# 2-Hydroxydecanoic acid

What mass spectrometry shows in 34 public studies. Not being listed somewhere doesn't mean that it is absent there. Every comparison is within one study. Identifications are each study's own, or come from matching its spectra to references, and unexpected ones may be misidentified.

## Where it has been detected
  blood plasma (Homo sapiens); 11 studies
  blood serum (Mus musculus); 5 studies
  blood serum (Homo sapiens); 4 studies
  cecal contents (Mus musculus); 3 studies
  blood plasma (Mus musculus); 3 studies
  feces (Homo sapiens); 2 studies
  right ventricle (Rattus norvegicus); 2 studies
  skeletal muscle (Bos taurus); 1 study
  blood serum (Homo sapiens with Plasmodium falciparum); 1 study
  cecal contents (Mus musculus with Clostridioides difficile); 1 study
  lung (Mus musculus); 1 study
  feces (Mus musculus); 1 study
  blood plasma (Mus musculus with Plasmodium chabaudi); 1 study
  cecum (Mus musculus with Escherichia coli); 1 study
  cecum (Mus musculus); 1 study
  heart (Mus musculus); 1 study
  colon mucosa (Mus musculus); 1 study
  stomach contents (Mus musculus); 1 study
  proximal small intestine contents (Mus musculus); 1 study
  mid small intestine contents (Mus musculus); 1 study
  distal small intestine contents (Mus musculus); 1 study
  colon contents (Mus musculus); 1 study
  gastrocnemius muscle (Mus musculus); 1 study
  hippocampus (Rattus norvegicus); 1 study
  blood plasma (Rattus norvegicus); 1 study
  feces (microbial community with Homo sapiens); 1 study

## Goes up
  week 4 vs week 1 after diagnosis, in stool of people with primary Clostridioides difficile infection: 1.5x (n=36)
  SC144 vs vehicle, both in monocrotaline rats, in right ventricular free wall of adult male rats: 1.8x (n=10)

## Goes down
  obesity without neuropathy vs lean controls, in blood plasma of obese adults vs blood plasma of lean adults without neuropathy: 1.6x (n=43)
  high-dose glucagon infusion 4 h vs before infusion, in blood plasma of healthy adults with overweight or obesity: 1.7x (n=10)
  STZ plus high-fat diet (STAM) vs control at 7 weeks of age, in serum of male C57BL/6 STAM-model mice at 7 weeks of age: 2.7x (n=5)